# NUP188 – Nucleoporin NUP188, Chaetomium thermophilum

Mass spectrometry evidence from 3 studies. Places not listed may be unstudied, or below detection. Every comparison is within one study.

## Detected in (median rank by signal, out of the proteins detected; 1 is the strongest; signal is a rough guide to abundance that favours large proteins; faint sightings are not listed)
• cultured cells: no. 1200 of 5000 (1 study)
• mycelium: no. 1000 of 3700 (1 study)

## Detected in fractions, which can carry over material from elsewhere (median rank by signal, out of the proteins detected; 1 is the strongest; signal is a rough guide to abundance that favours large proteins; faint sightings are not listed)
• cultured cells, high-molecular-weight SEC fractions: no. 880 of 3000 (1 study)